Title: dro-1 DR1 (One) transcription factor family, Caenorhabditis elegans

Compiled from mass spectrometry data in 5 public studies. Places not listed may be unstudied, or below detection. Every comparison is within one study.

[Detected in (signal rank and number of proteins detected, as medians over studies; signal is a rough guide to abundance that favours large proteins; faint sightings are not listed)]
• whole animal  #2100 of 4300 (1 study)
• whole organism  #2700 of 4800 (2 studies, 2000 to 3400)
• young adult  #3100 of 5400 (1 study)

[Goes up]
• whole adult C. elegans worms; day 5 vs day 1 of adulthood, wild type: 2.1-fold (n=4)

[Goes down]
• whole wild-type Caenorhabditis elegans worms grown on E. coli; metformin (100 mM) vs untreated, in wild-type worms: 1.6-fold (n=3)